ATP7 (ATP synthase subunit d, mitochondrial), Saccharomyces cerevisiae

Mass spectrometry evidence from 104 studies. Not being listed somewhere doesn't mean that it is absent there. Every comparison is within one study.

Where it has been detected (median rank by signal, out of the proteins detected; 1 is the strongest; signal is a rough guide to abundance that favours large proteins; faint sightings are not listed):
• colonies  no. 90 of 2500 (1 study)
• meiotic cells  no. 240 of 2600 (1 study)
• cultured cells  no. 510 of 3000 (83 studies, middle half 280 to 760)
• yeast bread (Triticum aestivum with Saccharomyces cerevisiae)  no. 550 of 1400 (1 study)

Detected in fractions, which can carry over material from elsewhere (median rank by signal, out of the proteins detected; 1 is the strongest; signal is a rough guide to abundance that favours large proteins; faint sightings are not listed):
• cultured cells, mitochondria  no. 64 of 2600 (7 studies, 19 to 250)
• cultured cells, vacuolar membrane  no. 97 of 2600 (1 study)
• cultured cells, nucleus  no. 140 of 3300 (1 study)
• cultured cells, 1,000 g pellet  no. 190 of 3900 (1 study)
• cultured cells, 3,000 g pellet  no. 190 of 3900 (1 study)
• cultured cells, carbonate-washed membranes  no. 210 of 2900 (1 study)
• cultured cells, 6,000 g pellet  no. 350 of 4000 (1 study)
• cultured cells, vacuoles  no. 340 of 2000 (2 studies, 310 to 360)
• cultured cells, insoluble fraction  no. 460 of 3000 (2 studies, 260 to 650)
• cultured cells, ER membranes, Elo3 immunoisolation  no. 540 of 2100 (1 study)
• cultured cells, soluble fraction  no. 640 of 2700 (1 study)
• cultured cells, ER membranes, Rtn1 immunoisolation  no. 610 of 2300 (1 study)
• cultured cells, crude membranes  no. 770 of 3500 (1 study)

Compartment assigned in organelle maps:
• mitochondrion  yeast cells

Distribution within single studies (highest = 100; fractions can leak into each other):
• fractions of cultured cells: carbonate-washed membranes 100, ER membranes, Rtn1 immunoisolation 44, crude membranes 34, whole 32
• fractions of cultured cells: 3,000 g pellet 100, 1,000 g pellet 96, 6,000 g pellet 39, cytosol 10, down to 12,000 g pellet 1

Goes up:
• Saccharomyces cerevisiae chemostat cultures at dilution rate 0.2 per hour | nitrogen limitation (C/N 50) vs carbon limitation | 1.7× (n=2)
• Saccharomyces cerevisiae cells | Hsf1 depletion with Msn2/Msn4 deletion vs wild type, at 42 °C for 60 min | 1.5× (n=3)
• Saccharomyces cerevisiae cells | ethanol vs glucose as carbon source, wild type | 8.3× (n=4)
• whole cells of Saccharomyces cerevisiae strain BY4741 | oleate vs glucose as carbon source | 2× (n=4)

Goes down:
• BY4741 yeast cells | NatA knockout vs wild type, both grown on glycerol | 1.7× (n=3)
• Saccharomyces cerevisiae bioethanol strain Ethanol Red grown in anaerobic glucose-limited chemostats | 12 °C vs 30 °C | 3.1× (n=3)
• Saccharomyces cerevisiae cells grown in synthetic complete glucose medium | ups1Δ vs wild type | 1.9× (n=4)
• Saccharomyces cerevisiae cells | 37 °C for 60 min vs 25 °C, Hsf1-depleted Msn2/4-deleted cells | 1.5× (n=3)
• Saccharomyces cerevisiae cells | 2 h recovery vs YPE growth, wild type | 2.1× (n=3)
• Saccharomyces cerevisiae BY4741 yeast cells | GC7 vs no GC7, both in spe1 deletion under 6 h nitrogen starvation | 1.5× (n=4)
• Saccharomyces cerevisiae cells grown on synthetic minimal glucose medium for 24 h | PMR1 deletion vs wild type | 1.4× (n=3)
• clarified lysate of Saccharomyces cerevisiae BY4742 cells from log-phase culture | desiccated and rehydrated soluble fraction vs total lysate | 2.3× (n=3)

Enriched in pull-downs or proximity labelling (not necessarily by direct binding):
• cobalt-affinity pull-downs from UV-irradiated Saccharomyces cerevisiae W303 cells | His-Hsc82 pull-down vs untagged strain pull-down | quantified only in His-Hsc82 WT (n=3)
• streptavidin pull-downs of desthiobiotin-labeled proteins from Saccharomyces cerevisiae cells | DestniID-Odc1 proximity labeling vs empty-vector control | 6.5× (n=3)
• Protein A affinity purifications from Saccharomyces cerevisiae mitochondria | Mic60-PA pull-down vs untagged wild-type control | 2.8× (n=4)
• streptavidin pull-downs of biotinylated proteins from isolated mitochondria of Saccharomyces cerevisiae | intermembrane space APEX vs no APEX, wild type | quantified only in WT IMS-APEX (n=4)
• anti-HA immunoprecipitates from isolated mitochondria of Saccharomyces cerevisiae | Aim11-HA pull-down vs empty vector | quantified only in Aim11-HA (n=2)

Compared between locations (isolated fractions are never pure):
• Saccharomyces cerevisiae cells expressing Elo3 bait grown in SCD complete medium | Elo3-isolated ER membranes vs whole cell lysate | 4.3× higher (n=3)
• Saccharomyces cerevisiae cells expressing Rtn1 bait grown in SCD complete medium | Rtn1-isolated ER membranes vs whole cell lysate | 5.1× higher (n=3)